At3g27050 AT3g27050/MOJ10_14 in Arabidopsis thaliana

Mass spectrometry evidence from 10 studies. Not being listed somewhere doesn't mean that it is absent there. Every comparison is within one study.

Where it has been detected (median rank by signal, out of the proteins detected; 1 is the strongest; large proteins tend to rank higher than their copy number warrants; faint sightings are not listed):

- embryo  rank 990 of 1900 (1 study)
- whole plant  rank 3200 of 10000 (1 study)
- seedling  rank 3300 of 5800 (5 studies, 2600 to 4100)
- cell suspension culture  rank 3200 of 4800 (1 study)

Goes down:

- ciaf1-1 mutant vs wild type Col-0 [leaves of mature rosette of Arabidopsis thaliana]: 1.4× (n=2)
- pNHP2 line vs wild type [leaves of 28-day-old Arabidopsis thaliana plants]: 1.5× (n=3)